Title: Pyrococcus furiosus PF1483 (hypothetical protein PF1483) [AAL81607.1]

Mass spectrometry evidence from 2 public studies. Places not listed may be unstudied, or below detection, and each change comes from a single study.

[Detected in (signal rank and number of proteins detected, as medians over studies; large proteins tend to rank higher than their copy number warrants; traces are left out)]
cultured cells: no. 210 of 780 (2 studies, 140 to 280)

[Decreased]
Pyrococcus furiosus DSM 3638 cells; severe heat shock (1 h) vs control: 2.1-fold (n=2)
Pyrococcus furiosus DSM 3638 cells; severe heat shock (2 h) vs control: 1.6-fold (n=2)
Pyrococcus furiosus DSM 3638 cells; severe heat shock (3 h) vs control: 1.5-fold (n=2)